## DUF4057 domain-containing protein (At4g39860) in Arabidopsis thaliana

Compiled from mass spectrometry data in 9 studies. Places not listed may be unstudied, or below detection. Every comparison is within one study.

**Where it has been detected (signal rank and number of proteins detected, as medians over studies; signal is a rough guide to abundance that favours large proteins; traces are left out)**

* whole plant  rank 2300 of 7600 (2 studies, 1400 to 3200)
* seedling  rank 2400 of 5800 (5 studies, 1200 to 3600)

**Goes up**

* imbibed (48 h) vs after-ripened seeds, monosomal fraction — seeds of Arabidopsis thaliana accession Cvi-0 — 2.2× (n=3)

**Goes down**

* 24 h white light vs 0 h (etiolated) — whole seedlings of Arabidopsis thaliana Col-0 grown 3 days in the dark — 1.6× (n=3)
* 72 h white light vs 0 h (etiolated) — whole seedlings of Arabidopsis thaliana Col-0 grown 3 days in the dark — 1.6× (n=3)
* carbon starvation vs control with carbon — Arabidopsis thaliana Col-0 plants — 3.6× (n=4)
* nitrogen starvation vs control with nitrogen — Arabidopsis thaliana Col-0 plants — 1.7× (n=4)
* carbon starvation vs control with carbon, in atg5 knockout — Arabidopsis thaliana plants — 5.7× (n=4)
* nitrogen starvation vs control with nitrogen, in atg5 knockout — Arabidopsis thaliana plants — 4.5× (n=4); this study has 4 more such comparisons

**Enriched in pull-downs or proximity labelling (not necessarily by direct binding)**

* MKK1-TurboID pull-down vs TurboID alone — streptavidin-enriched biotinylated proteins from aerial parts of estradiol-induced transgenic Arabidopsis thaliana plants — quantified only in MKK1-TurboID (n=3)
* MKK2-TurboID pull-down vs TurboID alone — streptavidin-enriched biotinylated proteins from aerial parts of estradiol-induced transgenic Arabidopsis thaliana plants — quantified only in MKK2-TurboID (n=3)